SORBS2, Sorbin and SH3 domain-containing protein 2, Sus scrofa

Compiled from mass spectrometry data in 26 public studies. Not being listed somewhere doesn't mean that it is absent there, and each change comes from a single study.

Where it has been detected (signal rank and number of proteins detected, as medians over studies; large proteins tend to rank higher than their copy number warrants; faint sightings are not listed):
- artery | no. 90 of 2100 (1 study)
- endometrium | no. 260 of 5100 (1 study)
- heart left ventricle | no. 190 of 2400 (2 studies, 110 to 260)
- glomerulus | no. 160 of 1400 (1 study)
- heart | no. 260 of 2400 (1 study)
- anterior pituitary cells | no. 890 of 6400 (1 study)
- caudate nucleus | no. 900 of 5100 (1 study)
- lung | no. 890 of 4600 (1 study)
- right ventricle | no. 980 of 5000 (1 study)
- left ventricle | no. 990 of 5000 (1 study)
- liver | no. 930 of 3700 (2 studies, 740 to 1100)
- lung lower lobe | no. 870 of 3200 (1 study)
- lung upper lobe | no. 950 of 2900 (1 study)
- right atrium | no. 1300 of 5200 (1 study)
- lung | no. 1200 of 4200 (2 studies, 920 to 1500)
- left atrium | no. 1400 of 5200 (1 study)
- pituitary gland | no. 1700 of 6400 (1 study)
- kidney | no. 1500 of 3300 (1 study)
- cerebral cortex | no. 1700 of 4600 (1 study)
- stomach pylorus | no. 1400 of 3000 (1 study)
- pancreas | no. 2200 of 6500 (2 studies)
- skeletal muscle | no. 1600 of 3000 (1 study)
- longissimus dorsi muscle | no. 2100 of 5100 (1 study)
- pancreatic ductal organoids | no. 3200 of 8300 (1 study)

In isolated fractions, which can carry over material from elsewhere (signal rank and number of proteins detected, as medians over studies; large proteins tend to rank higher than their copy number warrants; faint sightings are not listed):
- heart, extracellular matrix | no. 41 of 530 (1 study)
- artery, decellularized extracellular matrix | no. 130 of 2400 (1 study)
- stomach, extracellular matrix | no. 100 of 560 (1 study)
- stomach, decellularized extracellular matrix | no. 150 of 660 (1 study)

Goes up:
- backfat of Ningxiang barrow pigs; 240 days vs 60 days of age: 1.5× (n=3)